# Alpha-1-acid glycoprotein 2 (Orm2) in Mus musculus

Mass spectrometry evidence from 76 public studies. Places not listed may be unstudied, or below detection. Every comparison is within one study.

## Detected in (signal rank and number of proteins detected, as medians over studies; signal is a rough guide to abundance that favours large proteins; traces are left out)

  blood plasma (Mus musculus with Candida albicans) | #20 of 450 (1 study)
  ascites | #150 of 1500 (2 studies, 100 to 200)
  urine | #170 of 640 (3 studies, 140 to 180)
  blood plasma | #160 of 460 (13 studies, middle half 140 to 190)
  synovial fluid | #450 of 2000 (1 study)
  blood serum | #190 of 350 (5 studies, 43 to 290)
  bronchoalveolar lavage fluid | #450 of 1900 (2 studies, 130 to 770)
  cerebrospinal fluid | #470 of 1800 (5 studies, 170 to 850)
  kidney abscess (Mus musculus with Staphylococcus aureus) | #520 of 2100 (1 study)
  abscess interface (Mus musculus with Staphylococcus aureus) | #570 of 2200 (1 study)
  subcutaneous white adipose tissue | #1300 of 6100 (1 study)
  kidney cortex | #850 of 1800 (1 study)
  gonadal adipose tissue | #2000 of 6400 (1 study)
  colon | #2400 of 8200 (2 studies, 980 to 3900)
  aorta | #1000 of 1500 (1 study)
  heart left ventricle | #2000 of 4200 (1 study)
  heart | #2000 of 3700 (6 studies, 840 to 2900)
  tendon | #1600 of 2300 (1 study)
  lung | #2800 of 6300 (4 studies, 720 to 3700)
  skeletal muscle | #2100 of 3600 (1 study)
  liver | #2700 of 5500 (13 studies, middle half 1700 to 3600)
  epididymal white adipose tissue | #2800 of 4800 (1 study)
  brown adipose tissue | #2900 of 5300 (1 study)
  right ventricle | #3200 of 4900 (1 study)
  left ventricle | #3200 of 4800 (1 study)
  kidney | #3600 of 5500 (2 studies, 3200 to 4000)
  neuroblastoma tumor | #4500 of 8200 (2 studies, 2800 to 6200)
  cerebral cortex | #4100 of 6800 (1 study)

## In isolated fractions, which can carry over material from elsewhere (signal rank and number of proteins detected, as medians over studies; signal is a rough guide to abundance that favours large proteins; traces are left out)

  blood serum, glycoprotein enrichment | #17 of 600 (1 study)
  blood plasma, depleted of abundant proteins | #29 of 180 (1 study)
  blood serum, VLDL | #180 of 960 (1 study)

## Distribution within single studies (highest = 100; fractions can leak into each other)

  skeletal muscle 100, heart 99, lung 75, liver 68, down to gonadal adipose tissue 24

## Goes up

  aorta of Ldlr-deficient mice | high-fat diet vs regular chow diet, 3 months | 1.6-fold (n=4)
  aorta of Ldlr-deficient mice | high-fat diet vs regular chow diet, 6 months | 2-fold (n=4)
  blood plasma of female mice | voluntary running vs sedentary | 1.3-fold (n=8)
  blood plasma of C57BL/6J wild-type mice | Candida albicans infection vs naive, in wild-type mice | 75-fold (n=6)
  blood plasma of TCRα-deficient mice | Candida albicans infection vs naive, in TCRα-deficient mice | 25-fold (n=6)
  blood plasma of aged female C57BL/6J mice | HFpEF model (high-fat diet plus angiotensin II, vehicle) vs sham control on chow | 8.3-fold (n=6)
  blood plasma of 8-week-old C57BL/6J wild-type mice | yeast infection (72 h) vs naive, in wild-type mice | 76-fold (n=6)
  blood plasma of 8-week-old TCRα-knockout mice | yeast infection (72 h) vs naive, in TCRα-knockout mice | 25-fold (n=6)
  blood plasma of UM-HET3 mice | caloric restriction vs control diet | 1.6-fold (n=26)
  blood plasma of C57BL/6 (Black) mice | 5 days after Trypanosoma brucei brucei infection vs before infection, in control Black mice | 85-fold (n=4)
  blood plasma of haptoglobin-knockout mice | 5 days after Trypanosoma brucei brucei infection vs before infection, in haptoglobin-knockout mice | 96-fold (n=4)
  blood plasma of C57BL/6 (Black) mice | 12 days after Trypanosoma brucei brucei infection vs before infection, in control Black mice | 70-fold (n=3)
  blood plasma of haptoglobin-knockout mice | 12 days after Trypanosoma brucei brucei infection vs before infection, in haptoglobin-knockout mice | 48-fold (n=3)
  serum of mice | 3 Gy X-ray vs 0 Gy, 1 day after irradiation | 4.5-fold (n=4)
  serum of adult male DBA/2 mice | malaria-associated ARDS at 7 days post-infection vs uninfected control | 170-fold (n=4)
  serum of adult male DBA/2 mice | malaria-associated ARDS at 9 days post-infection vs uninfected control | 100-fold (n=4)
  DTT/ACN-treated serum of adult male DBA/2 mice | malaria-associated ARDS at 7 days post-infection vs uninfected control | 14-fold (n=4)
  DTT/ACN-treated serum of adult male DBA/2 mice | malaria-associated ARDS at 9 days post-infection vs uninfected control | 8.5-fold (n=4); this study has 2 more such comparisons
  blood serum of adult male C57BL/6JCrl mice | adenine-induced chronic kidney disease vs control diet, both vehicle-treated | 15-fold (n=5)
  tibial bone marrow of adult male C57BL/6JCrl mice | adenine-induced chronic kidney disease vs control diet, both vehicle-treated | quantified only in CKD vehicle (n=5)
  bronchoalveolar lavage fluid of mice | LPS (48 h) vs unchallenged, wild type mice | 5.4-fold
  bronchoalveolar lavage fluid of mice | LPS (48 h) vs unchallenged, mannose receptor knockout mice | 6.5-fold
  tibial cortical bone of adult male C57BL/6JCrl mice with bone marrow removed | adenine-induced chronic kidney disease vs control diet, both vehicle-treated | 24-fold (n=5)
  intestinal epithelial cells isolated from the colon of mice | wild-type Citrobacter rodentium infection vs uninfected | 2.8-fold (n=2)
  kidney of adult mice | unilateral ureteral obstruction vs sham operation | quantified only in UUO (n=5)
  liver of C57BL/6N-background mice | Apc/Smad4 intestinal cancer cachexia vs wild-type littermates, females | 1.4-fold (n=2)
  liver of C57BL/6N-background mice | Apc/Smad4 intestinal cancer cachexia vs wild-type littermates, males | 2.6-fold (n=2)
  liver of BALB/c nude mice | SEKI melanoma xenograft cachexia vs tumour-free controls, females | 7.5-fold (n=2)
  liver of BALB/c nude mice | SEKI melanoma xenograft cachexia vs tumour-free controls, males | 7.2-fold (n=2)
  liver of mice | CDAHFD vs regular chow | 9.3-fold (n=6)
  liver of mice | HPRT1 DsiRNA lipid nanoparticles vs no lipid nanoparticles, wild type | 5.4-fold (n=3)
  liver of mice | HPRT1 DsiRNA lipid nanoparticles vs no lipid nanoparticles, LDLR knockout | 4.3-fold (n=3)
  livers of adult female mice after 24 h fasting | hepatocyte Tsc1 knockout with RagA GTP vs wild type | 10-fold (n=4)
  liver of mice | advanced NASH (fibrotic) vs normal | 5.7-fold (n=8)
  liver of adult male CD2F1 mice | C26 tumour-bearing cachexia vs PBS control, both vehicle-treated | 2.6-fold (n=4)
  liver of mice | long-acting glucagon analogue vs vehicle, chow diet | 13-fold (n=4)
  liver of mice | high-fat diet vs normal chow diet | 1.6-fold (n=8)
  back skin of adult mice | imiquimod with vehicle gel vs vehicle gel only | 21-fold (n=6)
  tears of adult female mice | corneal abrasion (18 h) vs basal, in Pax6+/- mutant mice | quantified only in Female mutant abraded (n=5)